# Equus caballus RPS16 (Small ribosomal subunit protein uS9)

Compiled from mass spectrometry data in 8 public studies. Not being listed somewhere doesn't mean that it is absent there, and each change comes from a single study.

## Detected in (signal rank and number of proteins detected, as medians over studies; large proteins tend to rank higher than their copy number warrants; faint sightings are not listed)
- articular cartilage | rank 120 of 3000 (1 study)
- superficial digital flexor tendon | rank 280 of 4600 (1 study)
- deep digital flexor tendon | rank 330 of 3900 (1 study)
- common digital extensor tendon | rank 340 of 3800 (1 study)
- endometrium | rank 390 of 2000 (1 study)
- right ventricle | rank 620 of 4600 (1 study)
- dental pulp | rank 290 of 880 (1 study)
- left ventricle | rank 820 of 3600 (2 studies, 490 to 1200)
- left atrium | rank 890 of 3100 (3 studies, 700 to 1100)
- right atrium | rank 1000 of 3900 (2 studies, 660 to 1400)
- myofibroblasts | rank 970 of 3200 (1 study)